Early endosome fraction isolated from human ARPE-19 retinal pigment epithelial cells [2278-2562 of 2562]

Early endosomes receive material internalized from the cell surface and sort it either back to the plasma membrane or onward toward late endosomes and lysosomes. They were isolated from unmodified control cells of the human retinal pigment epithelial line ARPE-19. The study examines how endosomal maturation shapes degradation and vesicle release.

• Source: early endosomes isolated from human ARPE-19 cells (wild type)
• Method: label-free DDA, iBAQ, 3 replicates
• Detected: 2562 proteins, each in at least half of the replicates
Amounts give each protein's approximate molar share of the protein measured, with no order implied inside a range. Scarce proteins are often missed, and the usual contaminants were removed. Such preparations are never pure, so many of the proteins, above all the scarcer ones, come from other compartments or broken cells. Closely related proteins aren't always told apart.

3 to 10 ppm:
• ABCC5 ATP-binding cassette sub-family C member 5 [O15440] — known location: basolateral cell membrane and Golgi
• ABHD17A Alpha/beta hydrolase domain-containing protein 17A [Q96GS6] — known location: cell membrane and endosome membrane
• ACO2 Aconitate hydratase, mitochondrial [Q99798] — known location: mitochondrion
• ALDH9A1 4-trimethylaminobutyraldehyde dehydrogenase [P49189] — known location: cytoplasm and cytosol
• AMFR E3 ubiquitin-protein ligase AMFR [Q9UKV5] — known location: endoplasmic reticulum
• ARHGAP10 Rho GTPase-activating protein 10 [A1A4S6] — known location: cytoplasm and perinuclear region
• ARHGEF12 Rho guanine nucleotide exchange factor 12 [Q9NZN5] — known location: cytoplasm and membrane
• ARHGEF7 Rho guanine nucleotide exchange factor 7 [Q14155] — known location: cell junction and focal adhesion
• ARSB Arylsulfatase B [P15848] — known location: lysosome and cell surface
• ATAD3B/ATAD3A ATPase family AAA domain-containing protein 3B [Q5T9A4] — known location: mitochondrion
• ATP8B1 Phospholipid-transporting ATPase IC [O43520] — known location: cell membrane and apical cell membrane
• ATP8B2 Phospholipid-transporting ATPase ID [P98198] — known location: cell membrane and endoplasmic reticulum
• BICD2 Protein bicaudal D homolog 2 [Q8TD16] — known location: Golgi and cytoplasm
• BLTP1 Bridge-like lipid transfer protein family member 1 [Q2LD37] — known location: cell membrane and endoplasmic reticulum
• BMPR2 Bone morphogenetic protein receptor type-2 [Q13873] — known location: cell membrane
• C2CD2 C2 domain-containing protein 2 [Q9Y426] — known location: membrane
• CCDC134 Coiled-coil domain-containing protein 134 [Q9H6E4] — known location: endoplasmic reticulum and secreted
• CDK5 Cyclin-dependent kinase 5 [Q00535] — known location: cytoplasm and nucleus
• CERS6 Ceramide synthase 6 [Q6ZMG9] — known location: endoplasmic reticulum
• CKAP5 Cytoskeleton-associated protein 5 [Q14008] — known location: cytoplasm and cytoskeleton
• CNNM4 Metal transporter CNNM4 [Q6P4Q7] — known location: cell membrane
• COBLL1 Cordon-bleu protein-like 1 [Q53SF7]
• CRELD1 Protein disulfide isomerase CRELD1 [Q96HD1] — known location: membrane
• CYP2U1 Cytochrome P450 2U1 [Q7Z449] — known location: endoplasmic reticulum and microsome membrane
• DCTN2 Dynactin subunit 2 [Q13561] — known location: cytoplasm and cytoskeleton
• DCXR L-xylulose reductase [Q7Z4W1] — known location: membrane
• DDX17 Probable ATP-dependent RNA helicase DDX17 [Q92841] — known location: nucleus and nucleolus
• DIP2C Disco-interacting protein 2 homolog C [Q9Y2E4]
• DLG5 Disks large homolog 5 [Q8TDM6] — known location: cell junction and cell membrane
• DNAJA1 DnaJ homolog subfamily A member 1 [P31689] — known location: membrane and cytoplasm
• DNAJC1 DnaJ homolog subfamily C member 1 [Q96KC8] — known location: endoplasmic reticulum and nucleus
• EFCAB14 EF-hand calcium-binding domain-containing protein 14 [O75071]
• EIF4E Eukaryotic translation initiation factor 4E [P06730] — known location: cytoplasm and p-body
• GJC1 Gap junction gamma-1 protein [P36383] — known location: cell membrane and cell junction
• GLS Glutaminase kidney isoform, mitochondrial [O94925] — known location: mitochondrion and cytoplasm
• GOLGA2 Golgin subfamily A member 2 [Q08379] — known location: Golgi and endoplasmic reticulum
• GOT1 Aspartate aminotransferase, cytoplasmic [P17174] — known location: cytoplasm
• GRID1 Glutamate receptor ionotropic, delta-1 [Q9ULK0] — known location: postsynaptic cell membrane
• HEATR5B HEAT repeat-containing protein 5B [Q9P2D3] — known location: cytoplasm and perinuclear region
• HERPUD1 Homocysteine-responsive endoplasmic reticulum-resident ubiquitin-like domain member 1 protein [Q15011] — known location: endoplasmic reticulum
• IFT56 Intraflagellar transport protein 56 [A0AVF1] — known location: cell projection and cilium
• IL10RB Interleukin-10 receptor subunit beta [Q08334] — known location: membrane
• INPP5K Inositol polyphosphate 5-phosphatase K [Q9BT40] — known location: endoplasmic reticulum and cytoplasm
• JOSD1 Josephin-1 [Q15040] — known location: cell membrane and cytoplasm
• KBTBD11 Kelch repeat and BTB domain-containing protein 11 [O94819]
• LGR4 Leucine-rich repeat-containing G-protein coupled receptor 4 [Q9BXB1] — known location: cell membrane
• LRP8 Low-density lipoprotein receptor-related protein 8 [Q14114] — known location: cell membrane and secreted
• MAN2A2 Alpha-mannosidase 2x [P49641] — known location: Golgi
• MTM1 Myotubularin [Q13496] — known location: cytoplasm and cell membrane
• MTMR1 Phosphatidylinositol-3-phosphate phosphatase MTMR1 [Q13613] — known location: cell membrane and cytoplasm
• MYO18A Unconventional myosin-XVIIIa [Q92614] — known location: Golgi and cytoplasm
• NDUFS1 NADH-ubiquinone oxidoreductase 75 kDa subunit, mitochondrial [P28331] — known location: mitochondrion
• NEU3 Sialidase-3 [Q9UQ49] — known location: cell membrane and membrane
• NRP1 Neuropilin-1 [O14786] — known location: secreted and mitochondrion
• OSBPL3 Oxysterol-binding protein-related protein 3 [Q9H4L5] — known location: endoplasmic reticulum and cytoplasm
• OSMR Oncostatin-M-specific receptor subunit beta [Q99650] — known location: membrane
• PABPC1/PABPC3 Polyadenylate-binding protein 1 [P11940] — known location: cytoplasm and stress granule
• PATJ InaD-like protein [Q8NI35] — known location: cell junction and tight junction
• PEPD Xaa-Pro dipeptidase [P12955]
• PFKM ATP-dependent 6-phosphofructokinase, muscle type [P08237] — known location: cytoplasm
• PGM1 Phosphoglucomutase-1 [P36871] — known location: cytoplasm
• PSMB6 Proteasome subunit beta type-6 [P28072] — known location: cytoplasm and nucleus
• PSMD13 26S proteasome non-ATPase regulatory subunit 13 [Q9UNM6]
• PTMS Parathymosin [P20962]
• RAB30 Ras-related protein Rab-30 [Q15771] — known location: membrane and Golgi
• RABGEF1 Rab5 GDP/GTP exchange factor [Q9UJ41] — known location: cytoplasm and early endosome
• RAPH1 Ras-associated and pleckstrin homology domains-containing protein 1 [Q70E73] — known location: cell membrane and cell projection
• RARS1 Arginine--tRNA ligase, cytoplasmic [P54136] — known location: cytoplasm and cytosol
• RELN Reelin [P78509] — known location: secreted and extracellular space
• REPS1 RalBP1-associated Eps domain-containing protein 1 [Q96D71] — known location: membrane and clathrin-coated pit
• RETREG2 Reticulophagy regulator 2 [Q8NC44] — known location: endoplasmic reticulum
• RRAGA Ras-related GTP-binding protein A [Q7L523] — known location: cytoplasm and nucleus
• SCYL1 N-terminal kinase-like protein [Q96KG9] — known location: cytoplasm and cytoskeleton
• SEC31A Protein transport protein Sec31A [O94979] — known location: cytoplasm and cytoplasmic vesicle
• SEMA4A Semaphorin-4A [Q9H3S1] — known location: cell membrane
• SGMS2 Phosphatidylcholine:ceramide cholinephosphotransferase 2 [Q8NHU3] — known location: cell membrane and Golgi
• SHROOM3 Protein Shroom3 [Q8TF72] — known location: cell junction and adherens junction
• SPG21 Maspardin [Q9NZD8] — known location: cytoplasm and cytosol
• SQLE Squalene monooxygenase [Q14534] — known location: microsome membrane and endoplasmic reticulum
• SRSF2/SRSF8 Serine/arginine-rich splicing factor 2 [Q01130] — known location: nucleus and nucleoplasm
• STIP1 Stress-induced-phosphoprotein 1 [P31948] — known location: cytoplasm and nucleus
• SYNRG Synergin gamma [Q9UMZ2] — known location: cytoplasm and Golgi
• TLR3 Toll-like receptor 3 [O15455] — known location: endoplasmic reticulum and endosome membrane
• TNS3 Tensin-3 [Q68CZ2] — known location: cell junction and focal adhesion
• TPM1 Tropomyosin alpha-1 chain [P09493] — known location: cytoplasm and cytoskeleton
• TRAPPC8 Trafficking protein particle complex subunit 8 [Q9Y2L5] — known location: Golgi
• VEZT Vezatin [Q9HBM0] — known location: cell membrane and cell projection
• VPS4A Vacuolar protein sorting-associated protein 4A [Q9UN37] — known location: late endosome membrane and midbody

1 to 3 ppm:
• ABCA3 Phospholipid-transporting ATPase ABCA3 [Q99758] — known location: endosome and multivesicular body membrane
• ACAA2 3-ketoacyl-CoA thiolase, mitochondrial [P42765] — known location: mitochondrion
• ADGRA3 Adhesion G protein-coupled receptor A3 [Q8IWK6] — known location: membrane
• AGPAT2 1-acyl-sn-glycerol-3-phosphate acyltransferase beta [O15120] — known location: endoplasmic reticulum
• AIFM1 Apoptosis-inducing factor 1, mitochondrial [O95831] — known location: mitochondrion and cytoplasm
• ALDH7A1 Alpha-aminoadipic semialdehyde dehydrogenase [P49419] — known location: cytoplasm and cytosol
• ALG3 Dol-P-Man:Man(5)GlcNAc(2)-PP-Dol alpha-1,3-mannosyltransferase [Q92685] — known location: endoplasmic reticulum
• AMPD2 AMP deaminase 2 [Q01433]
• AP3D1 AP-3 complex subunit delta-1 [O14617] — known location: cytoplasm and Golgi
• APEH Acylamino-acid-releasing enzyme [P13798] — known location: cytoplasm
• ARHGAP17 Rho GTPase-activating protein 17 [Q68EM7] — known location: membrane and cytoplasm
• ATG9A Autophagy-related protein 9A [Q7Z3C6] — known location: preautophagosomal structure membrane and cytoplasmic vesicle
• ATIC Bifunctional purine biosynthesis protein ATIC [P31939] — known location: cytoplasm and cytosol
• ATP13A2 Polyamine-transporting ATPase 13A2 [Q9NQ11] — known location: lysosome and late endosome membrane
• BZW1 eIF5-mimic protein 2 [Q7L1Q6]
• CAPN1 Calpain-1 catalytic subunit [P07384] — known location: cytoplasm and cell membrane
• CC2D1A Coiled-coil and C2 domain-containing protein 1A [Q6P1N0] — known location: cytoplasm and nucleus
• CCDC186 Coiled-coil domain-containing protein 186 [Q7Z3E2]
• CHPF Chondroitin sulfate synthase 2 [Q8IZ52] — known location: Golgi and cytoplasm
• CHSY1 Chondroitin sulfate synthase 1 [Q86X52] — known location: Golgi and secreted
• CLEC16A Protein CLEC16A [Q2KHT3] — known location: endosome membrane and lysosome
• CNTNAP1 Contactin-associated protein 1 [P78357] — known location: membrane and cell junction
• COPA Coatomer subunit alpha [P53621] — known location: cytoplasm and Golgi
• COPB2 Coatomer subunit beta' [P35606] — known location: cytoplasm and cytosol
• COPG1 Coatomer subunit gamma-1 [Q9Y678] — known location: cytoplasm and Golgi
• CPE Carboxypeptidase E [P16870] — known location: cytoplasmic vesicle and secretory vesicle
• CPNE8 Copine-8 [Q86YQ8]
• CPQ Carboxypeptidase Q [Q9Y646] — known location: endoplasmic reticulum and Golgi
• CSNK1G2 Casein kinase I isoform gamma-2 [P78368] — known location: cytoplasm and cell cortex
• CUL1 Cullin-1 [Q13616]
• DCTN1 Dynactin subunit 1 [Q14203] — known location: cytoplasm and cytoskeleton
• DDX1 ATP-dependent RNA helicase DDX1 [Q92499] — known location: nucleus and cytoplasm
• DNAH8 Dynein axonemal heavy chain 8 [Q96JB1] — known location: cytoplasm and cytoskeleton
• DUSP3 Dual specificity protein phosphatase 3 [P51452] — known location: nucleus and cytoplasm
• DVL3 Segment polarity protein dishevelled homolog DVL-3 [Q92997] — known location: cytoplasm
• DYNC1H1 Cytoplasmic dynein 1 heavy chain 1 [Q14204] — known location: cytoplasm and cytoskeleton
• EHBP1 EH domain-binding protein 1 [Q8NDI1] — known location: cytoplasm and membrane
• EIF3C/EIF3CL Eukaryotic translation initiation factor 3 subunit C [Q99613] — known location: cytoplasm
• EOGT EGF domain-specific O-linked N-acetylglucosamine transferase [Q5NDL2] — known location: endoplasmic reticulum
• EPS15 Epidermal growth factor receptor substrate 15 [P42566] — known location: cytoplasm and cell membrane
• ERBB4 Receptor tyrosine-protein kinase erbB-4 [Q15303] — known location: cell membrane and nucleus
• FAM171A1 Protein FAM171A1 [Q5VUB5] — known location: cell membrane
• FAM171A2 Protein FAM171A2 [A8MVW0] — known location: membrane
• FAM91A1 Protein FAM91A1 [Q658Y4] — known location: Golgi and cytoplasmic vesicle
• FBN2 Fibrillin-2 [P35556] — known location: secreted and extracellular space
• FMNL3 Formin-like protein 3 [Q8IVF7] — known location: cytoplasm and cell membrane
• FURIN Furin [P09958] — known location: Golgi and cell membrane
• FYCO1 FYVE and coiled-coil domain-containing protein 1 [Q9BQS8] — known location: cytoplasmic vesicle and autophagosome
• GART Trifunctional purine biosynthetic protein adenosine-3 [P22102]
• GBE1 1,4-alpha-glucan-branching enzyme [Q04446]
• GINM1 Glycoprotein integral membrane protein 1 [Q9NU53] — known location: membrane
• GPR176 G-protein coupled receptor 176 [Q14439] — known location: cell membrane
• GRAMD4 GRAM domain-containing protein 4 [Q6IC98] — known location: mitochondrion and endoplasmic reticulum
• H6PD GDH/6PGL endoplasmic bifunctional protein [O95479] — known location: endoplasmic reticulum
• HDLBP Vigilin [Q00341] — known location: cytoplasm and nucleus
• HID1 Protein HID1 [Q8IV36] — known location: cytoplasm and Golgi
• HSPA4 Heat shock 70 kDa protein 4 [P34932] — known location: cytoplasm
• HSPH1 Heat shock protein 105 kDa [A0A0A0MSM0]
• IFT172 Intraflagellar transport protein 172 homolog [Q9UG01] — known location: cell projection and cilium
• IFT88 Intraflagellar transport protein 88 homolog [Q13099] — known location: cytoplasm and cytoskeleton
• IPO5 Importin-5 [O00410] — known location: cytoplasm and nucleus
• IPO7 Importin-7 [O95373] — known location: cytoplasm and nucleus
• ITCH E3 ubiquitin-protein ligase Itchy homolog [Q96J02] — known location: cell membrane and cytoplasm
• ITGA2B Integrin alpha-IIb [P08514] — known location: membrane
• ITPRID2 Protein ITPRID2 [P28290] — known location: cytoplasm
• ITSN2 Intersectin-2 [Q9NZM3] — known location: cytoplasm
• KIAA1549 UPF0606 protein KIAA1549 [Q9HCM3] — known location: membrane and cell projection
• KIF16B Kinesin-like protein KIF16B [Q96L93] — known location: cytoplasm and cytoskeleton
• KIF23 Kinesin-like protein KIF23 [Q02241] — known location: nucleus and cytoplasm
• KIF4A/KIF4B Chromosome-associated kinesin KIF4A [O95239] — known location: nucleus and cytoplasm
• LAMA5 Laminin subunit alpha-5 [O15230] — known location: secreted and extracellular space
• LMTK2 Serine/threonine-protein kinase LMTK2 [Q8IWU2] — known location: membrane
• LRCH1 Leucine-rich repeat and calponin homology domain-containing protein 1 [Q9Y2L9] — known location: cytoplasm
• LRP6 Low-density lipoprotein receptor-related protein 6 [O75581] — known location: cell membrane and endoplasmic reticulum
• LUZP1 Leucine zipper protein 1 [Q86V48] — known location: cytoplasm and cytoskeleton
• LYST Lysosomal-trafficking regulator [Q99698] — known location: cytoplasm
• MAPK3 Mitogen-activated protein kinase 3 [P27361] — known location: cytoplasm and nucleus
• MARK3 MAP/microtubule affinity-regulating kinase 3 [P27448] — known location: cell membrane and cell projection
• MARS1 Methionine--tRNA ligase, cytoplasmic [P56192] — known location: cytoplasm and cytosol
• MASP1 Mannan-binding lectin serine protease 1 [P48740] — known location: secreted
• MBOAT2 Membrane-bound glycerophospholipid O-acyltransferase 2 [Q6ZWT7] — known location: endoplasmic reticulum
• MGAT5 Alpha-1,6-mannosylglycoprotein 6-beta-N-acetylglucosaminyltransferase A [Q09328] — known location: Golgi and secreted
• MOB1A/MOB1B MOB kinase activator 1A [Q9H8S9]
• MTMR6 Phosphatidylinositol-3,5-bisphosphate 3-phosphatase MTMR6 [Q9Y217] — known location: cytoplasm and endoplasmic reticulum
• MYO5C Unconventional myosin-Vc [Q9NQX4]
• NACA Nascent polypeptide-associated complex subunit alpha, muscle-specific form [E9PAV3] — known location: cytoplasm and nucleus
• NBAS NBAS subunit of NRZ tethering complex [A2RRP1] — known location: cytoplasm and endoplasmic reticulum
• NDUFS3 NADH dehydrogenase [ubiquinone] iron-sulfur protein 3, mitochondrial [O75489] — known location: mitochondrion
• NEU1 Sialidase-1 [Q99519] — known location: lysosome and cell membrane
• NF1 Neurofibromin [P21359] — known location: nucleus and nucleolus
• NNT NAD(P) transhydrogenase, mitochondrial [Q13423] — known location: mitochondrion
• NT5C3A Cytosolic 5'-nucleotidase 3A [Q9H0P0] — known location: cytoplasm and endoplasmic reticulum
• NXF1 Nuclear RNA export factor 1 [Q9UBU9] — known location: nucleus and nucleoplasm
• OCRL Inositol polyphosphate 5-phosphatase OCRL [Q01968] — known location: cytoplasmic vesicle and phagosome membrane
• OSBPL10 Oxysterol-binding protein-related protein 10 [Q9BXB5] — known location: cytoplasm and cytoskeleton
• OSBPL9 Oxysterol-binding protein-related protein 9 [Q96SU4] — known location: late endosome membrane and Golgi
• PARD3 Partitioning defective 3 homolog [Q8TEW0] — known location: cytoplasm and endomembrane system
• PARD3B Partitioning defective 3 homolog B [Q8TEW8] — known location: endomembrane system and cell junction
• PCDH1 Protocadherin-1 [Q08174] — known location: cell junction and cell membrane
• PHLDB1 Pleckstrin homology-like domain family B member 1 [Q86UU1]
• PIK3R1 Phosphatidylinositol 3-kinase regulatory subunit alpha [P27986]
• PIK3R4 Phosphoinositide 3-kinase regulatory subunit 4 [Q99570] — known location: late endosome and cytoplasmic vesicle
• PLXNA3 Plexin-A3 [P51805] — known location: cell membrane
• PPFIBP2 Liprin-beta-2 [Q8ND30]
• PPP2R5C/PPP2R5D Serine/threonine-protein phosphatase 2A 56 kDa regulatory subunit gamma isoform [Q13362] — known location: nucleus and chromosome
• PPP3CC Serine/threonine-protein phosphatase 2B catalytic subunit gamma isoform [P48454] — known location: mitochondrion
• PRKCD Protein kinase C delta type [Q05655] — known location: cytoplasm and perinuclear region
• PSMA1 Proteasome subunit alpha type-1 [P25786] — known location: cytoplasm and nucleus
• PSMC2 26S proteasome regulatory subunit 7 [P35998] — known location: cytoplasm
• PSMC3 26S proteasome regulatory subunit 6A [P17980] — known location: cytoplasm and nucleus
• PSMD11 26S proteasome non-ATPase regulatory subunit 11 [O00231] — known location: nucleus and cytoplasm
• PSMD12 26S proteasome non-ATPase regulatory subunit 12 [O00232]
• PSMD2 26S proteasome non-ATPase regulatory subunit 2 [Q13200]
• PSMD3 26S proteasome non-ATPase regulatory subunit 3 [O43242]
• PTPRB Receptor-type tyrosine-protein phosphatase beta [P23467] — known location: membrane
• PTPRS Receptor-type tyrosine-protein phosphatase S [Q13332] — known location: cell membrane and cell projection
• RBBP4/RBBP7 Histone-binding protein RBBP4 [Q09028] — known location: nucleus and chromosome
• REXO2 Oligoribonuclease, mitochondrial [Q9Y3B8] — known location: mitochondrion and cytoplasm
• RHBDF1 Inactive rhomboid protein 1 [Q96CC6] — known location: endoplasmic reticulum and Golgi
• RICTOR Rapamycin-insensitive companion of mTOR [Q6R327] — known location: cell membrane and endoplasmic reticulum
• ROBO1 Roundabout homolog 1 [Q9Y6N7] — known location: cell membrane and cell projection
• SBF1 Myotubularin-related protein 5 [O95248] — known location: cytoplasm and perinuclear region
• SCPEP1 Retinoid-inducible serine carboxypeptidase [Q9HB40] — known location: secreted
• SEC16A Protein transport protein Sec16A [O15027] — known location: endoplasmic reticulum and Golgi
• SLC12A8 Solute carrier family 12 member 8 [A0AV02] — known location: membrane
• SLC25A4 ADP/ATP translocase 1 [P12235] — known location: mitochondrion and membrane
• SMPD2 Sphingomyelin phosphodiesterase 2 [O60906] — known location: cell membrane
• SNX29 Sorting nexin-29 [Q8TEQ0]
• SPART Spartin [Q8N0X7] — known location: cytoplasm and midbody
• SPECC1L Cytospin-A [Q69YQ0] — known location: cytoplasm and cytoskeleton
• SPRED2 Sprouty-related, EVH1 domain-containing protein 2 [Q7Z698] — known location: cell membrane and cytoplasmic vesicle
• STAMBP STAM-binding protein [O95630] — known location: nucleus and membrane
• STK11 Serine/threonine-protein kinase STK11 [Q15831] — known location: nucleus and cytoplasm
• SUCO SUN domain-containing ossification factor [Q9UBS9] — known location: rough endoplasmic reticulum membrane
• TAOK2 Serine/threonine-protein kinase TAO2 [Q9UL54] — known location: cytoplasmic vesicle membrane and cytoplasm
• TMEM214 Transmembrane protein 214 [Q6NUQ4] — known location: endoplasmic reticulum
• TMEM259 Membralin [Q4ZIN3] — known location: endoplasmic reticulum
• TMOD3 Tropomodulin-3 [Q9NYL9] — known location: cytoplasm and cytoskeleton
• TNPO1 Transportin-1 [Q92973] — known location: cytoplasm and nucleus
• TNXB/TNXA Tenascin-X [P22105] — known location: secreted and extracellular space
• TOR1AIP1 Torsin-1A-interacting protein 1 [Q5JTV8] — known location: nucleus
• TP53BP2 Apoptosis-stimulating of p53 protein 2 [Q13625] — known location: cytoplasm and perinuclear region
• TPT1 Translationally-controlled tumor protein [P13693] — known location: cytoplasm
• TRIM23 E3 ubiquitin-protein ligase TRIM23 [P36406] — known location: cytoplasm and endomembrane system
• TRIM25 E3 ubiquitin/ISG15 ligase TRIM25 [Q14258] — known location: cytoplasm and stress granule
• TRPM7 Transient receptor potential cation channel subfamily M member 7 [Q96QT4] — known location: cell membrane and cytoplasmic vesicle membrane
• UBA1 Ubiquitin-like modifier-activating enzyme 1 [P22314] — known location: cytoplasm and mitochondrion
• UBAC2 Ubiquitin-associated domain-containing protein 2 [Q8NBM4] — known location: endoplasmic reticulum
• UNC13D Protein unc-13 homolog D [Q70J99] — known location: cytoplasm and membrane
• VAC14 Protein VAC14 homolog [Q08AM6] — known location: endosome membrane and microsome membrane
• WARS1 Tryptophan--tRNA ligase, cytoplasmic [P23381] — known location: cytoplasm
• WWP2/WWP1 NEDD4-like E3 ubiquitin-protein ligase WWP2 [O00308] — known location: nucleus

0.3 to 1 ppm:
• ABHD16A Phosphatidylserine lipase ABHD16A [O95870] — known location: membrane
• ACADVL Very long-chain specific acyl-CoA dehydrogenase, mitochondrial [P49748] — known location: mitochondrion
• ADGRL3 Adhesion G protein-coupled receptor L3 [Q9HAR2] — known location: cell membrane and postsynaptic cell membrane
• ALDH1L1 Cytosolic 10-formyltetrahydrofolate dehydrogenase [O75891] — known location: cytoplasm and cytosol
• C1R Complement C1r subcomponent [P00736] — known location: secreted and cell surface
• CALCOCO1 Calcium-binding and coiled-coil domain-containing protein 1 [Q9P1Z2] — known location: cytoplasm and nucleus
• DDB1 DNA damage-binding protein 1 [Q16531] — known location: cytoplasm and nucleus
• DSP Desmoplakin [P15924] — known location: cell junction and desmosome
• DST Dystonin [Q03001] — known location: cytoplasm and cytoskeleton
• DYNC2H1 Cytoplasmic dynein 2 heavy chain 1 [Q8NCM8] — known location: cytoplasm and cytoskeleton
• EHBP1L1 EH domain-binding protein 1-like protein 1 [Q8N3D4] — known location: endosome
• EIF3B Eukaryotic translation initiation factor 3 subunit B [P55884] — known location: cytoplasm and stress granule
• EIF4G1 Eukaryotic translation initiation factor 4 gamma 1 [Q04637] — known location: cytoplasm and nucleus
• EVC EvC complex member EVC [P57679] — known location: cell membrane and cytoplasm
• FSHR Follicle-stimulating hormone receptor [P23945] — known location: cell membrane
• ICOSLG ICOS ligand [O75144] — known location: cell membrane
• KIAA1217 Sickle tail protein homolog [Q5T5P2] — known location: cytoplasm and cytoskeleton
• LARS1 Leucine--tRNA ligase, cytoplasmic [Q9P2J5] — known location: cytoplasm
• LRCH4 Leucine-rich repeat and calponin homology domain-containing protein 4 [O75427] — known location: cell membrane
• LRPPRC Leucine-rich PPR motif-containing protein, mitochondrial [P42704] — known location: mitochondrion and nucleus
• MANBA Beta-mannosidase [O00462] — known location: lysosome
• MINK1 Misshapen-like kinase 1 [Q8N4C8] — known location: cytoplasm and postsynaptic density
• NAALADL2 Inactive N-acetylated-alpha-linked acidic dipeptidase-like protein 2 [Q58DX5] — known location: membrane
• NAGLU Alpha-N-acetylglucosaminidase [P54802] — known location: lysosome
• NEDD4L E3 ubiquitin-protein ligase NEDD4-like [Q96PU5] — known location: cytoplasm and Golgi
• PDGFC Platelet-derived growth factor C [Q9NRA1] — known location: cytoplasm and cytosol
• PIGN GPI ethanolamine phosphate transferase 1 [O95427] — known location: endoplasmic reticulum
• POLD1 DNA polymerase delta catalytic subunit [P28340] — known location: nucleus
• RNPEP Aminopeptidase B [Q9H4A4] — known location: secreted
• RRM1 Ribonucleoside-diphosphate reductase large subunit [P23921] — known location: cytoplasm
• SCAP Sterol regulatory element-binding protein cleavage-activating protein [Q12770] — known location: endoplasmic reticulum and Golgi
• SEMA4C Semaphorin-4C [Q9C0C4] — known location: postsynaptic density membrane and cytoplasmic vesicle
• SPAG9 C-Jun-amino-terminal kinase-interacting protein 4 [O60271] — known location: cytoplasm and perinuclear region
• TANC1 Protein TANC1 [Q9C0D5] — known location: postsynaptic density
• TRPM4 Transient receptor potential cation channel subfamily M member 4 [Q8TD43] — known location: cell membrane and endoplasmic reticulum
• TTC17 Tetratricopeptide repeat protein 17 [Q96AE7] — known location: cytoplasm and cell membrane
• TTN Titin [Q8WZ42] — known location: cytoplasm and nucleus
• TWF2/TLR9 Twinfilin-2 [Q6IBS0] — known location: cytoplasm and cytoskeleton
• USO1 General vesicular transport factor p115 [O60763] — known location: cytoplasm and cytosol
• USP6NL USP6 N-terminal-like protein [Q92738] — known location: Golgi and cytoplasmic vesicle
• XRN2 5'-3' exoribonuclease 2 [Q9H0D6] — known location: nucleus and nucleolus

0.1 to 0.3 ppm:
• ACACA Acetyl-CoA carboxylase 1 [Q13085] — known location: cytoplasm and cytosol
• FSIP2 Fibrous sheath-interacting protein 2 [Q5CZC0]
• PCNX3 Pecanex-like protein 3 [Q9H6A9] — known location: membrane
• VPS13A Intermembrane lipid transfer protein VPS13A [Q96RL7] — known location: mitochondrion and endoplasmic reticulum